== Sus scrofa GBF1 – Golgi brefeldin A resistant guanine nucleotide exchange factor 1 [F1S8S9] ==

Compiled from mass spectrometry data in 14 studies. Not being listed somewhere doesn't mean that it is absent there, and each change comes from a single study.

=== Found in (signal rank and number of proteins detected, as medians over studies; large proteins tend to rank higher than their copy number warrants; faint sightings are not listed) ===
- endometrium — no. 1400 of 5100 (1 study)
- granulosa cells — no. 1200 of 3700 (2 studies, 580 to 1700)
- stomach pylorus — no. 1100 of 3000 (1 study)
- pancreas — no. 1900 of 6500 (2 studies, 1900 to 2000)
- pancreatic ductal organoids — no. 2400 of 8300 (1 study)
- heart left ventricle — no. 1800 of 3500 (1 study)
- longissimus dorsi muscle — no. 2400 of 5100 (1 study)
- liver — no. 2600 of 5600 (1 study)
- duodenum — no. 2200 of 3500 (1 study)
- lung — no. 3400 of 6100 (1 study)
- left ventricle — no. 3000 of 5000 (1 study)
- right ventricle — no. 3100 of 5000 (1 study)
- left atrium — no. 3200 of 5200 (1 study)
- right atrium — no. 3300 of 5200 (1 study)
- caudate nucleus — no. 3500 of 5100 (1 study)
- anterior pituitary cells — no. 4200 of 6400 (1 study)